# Igkv5-48 (Immunoglobulin kappa variable 5-48) in Mus musculus

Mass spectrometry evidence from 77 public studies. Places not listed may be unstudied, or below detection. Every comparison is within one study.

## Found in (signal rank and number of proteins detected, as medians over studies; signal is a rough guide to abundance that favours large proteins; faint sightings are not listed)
- ascites | no. 150 of 1500 (2 studies, 130 to 180)
- bloodstream-form parasites (Trypanosoma brucei brucei with Mus musculus) | no. 310 of 5300 (1 study)
- blood serum | no. 190 of 840 (3 studies, 140 to 220)
- afferent mesenteric lymph | no. 120 of 330 (1 study)
- blood plasma | no. 160 of 450 (18 studies, middle half 120 to 180)
- efferent mesenteric lymph | no. 180 of 350 (1 study)
- urine | no. 320 of 610 (5 studies, 140 to 810)
- blood plasma (Mus musculus with Candida albicans) | no. 290 of 450 (1 study)
- bronchoalveolar lavage fluid | no. 600 of 1900 (2 studies, 120 to 1100)
- cerebrospinal fluid | no. 700 of 2100 (4 studies, 460 to 990)
- cecal contents (microbial community with Mus musculus) | no. 840 of 1800 (1 study)
- small intestine epithelium | no. 1900 of 4900 (1 study)
- prostate | no. 1800 of 3100 (2 studies, 1600 to 2000)
- subcutaneous adipose tissue | no. 2700 of 6200 (2 studies, 1400 to 4000)
- colon | no. 3000 of 7500 (3 studies, 2700 to 3700)
- left ventricle | no. 2500 of 5000 (2 studies, 2100 to 2800)
- heart | no. 2700 of 5700 (2 studies, 2600 to 2800)
- visceral adipose tissue | no. 2900 of 6300 (2 studies, 1500 to 4300)
- subcutaneous white adipose tissue | no. 3100 of 6900 (2 studies, 1900 to 4300)
- kidney | no. 3000 of 6000 (5 studies, 2400 to 4400)
- skeletal muscle | no. 3200 of 6500 (3 studies, 3200 to 3900)
- small intestine | no. 3300 of 6900 (1 study)
- liver | no. 3300 of 6200 (8 studies, middle half 2400 to 4000)
- intestine | no. 3800 of 7800 (2 studies, 2400 to 5200)
- spleen | no. 4000 of 8300 (3 studies, 2400 to 5000)
- glomerulus | no. 4100 of 7200 (2 studies, 3100 to 5200)
- lung | no. 4700 of 9100 (3 studies, 3500 to 5200)
- thoracic aorta | no. 4600 of 7900 (1 study)
- brown adipose tissue | no. 5000 of 7900 (1 study)
- kidney glomerulus | no. 5400 of 8800 (1 study)
- stomach | no. 5100 of 7700 (1 study)

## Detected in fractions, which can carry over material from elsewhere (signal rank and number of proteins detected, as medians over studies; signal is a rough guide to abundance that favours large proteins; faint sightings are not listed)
- blood serum, chylomicrons | no. 24 of 320 (1 study)
- blood serum, VLDL | no. 100 of 960 (1 study)
- blood serum, depleted of abundant proteins | no. 340 of 1600 (2 studies, 140 to 550)

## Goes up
- endurance exercise vs no exercise, both on a high-fat diet [blood plasma of male C57BL/6J mice]: 1.7x (n=11)
- 12 days after Trypanosoma brucei brucei infection vs before infection, in control Black mice [blood plasma of C57BL/6 (Black) mice]: 3x (n=3)
- 12 days after Trypanosoma brucei brucei infection vs before infection, in haptoglobin-knockout mice [blood plasma of haptoglobin-knockout mice]: 6.1x (n=3)
- malaria-associated ARDS at 7 days post-infection vs uninfected control [TCA/acetone-precipitated serum of adult male DBA/2 mice]: 1.7x (n=4)
- malaria-associated ARDS at 9 days post-infection vs uninfected control [TCA/acetone-precipitated serum of adult male DBA/2 mice]: 4.8x (n=4)
- nephrin immunization vs PBS control [isolated glomeruli from kidneys of mice]: 2.5x (n=6)
- bleomycin (21 days) vs PBS, in wild type [lung of adult C57BL/6J mice]: 1.4x (n=3)
- imiquimod with vehicle gel vs vehicle gel only [back skin of adult mice]: 5.1x (n=6)

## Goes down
- anti-IgM + anti-CD40 (40 h) vs naive [B cells purified from lymph nodes of adult C57BL/6 mice]: 1.6x (n=3)
- anti-IgM + anti-CD40 + IL-4 (40 h) vs naive [B cells purified from lymph nodes of adult C57BL/6 mice]: 2.2x (n=3)
- anti-IgM + IL-4 (40 h) vs naive [B cells purified from lymph nodes of adult C57BL/6 mice]: 1.5x (n=3)
- rapamycin vs control [blood plasma of UM-HET3 mice]: 1.6x (n=26)
- 5 days after Trypanosoma brucei brucei infection vs before infection, in control Black mice [blood plasma of C57BL/6 (Black) mice]: 2.5x (n=4)
- 5 days after Trypanosoma brucei brucei infection vs before infection, in haptoglobin-knockout mice [blood plasma of haptoglobin-knockout mice]: 1.8x (n=4)
- sepsis-associated acute kidney injury vs sepsis without kidney injury, both 24 h after LPS [kidney of adult male C57BL/6 mice]: 1.5x (n=6)
- 24 h 2D culture of primary hepatocytes vs whole liver [primary hepatocytes isolated from liver of adult male C57BL/6NTac mice and 2D-cultured vs liver of adult male C57BL/6NTac mice]: quantified only in Liver (n=8)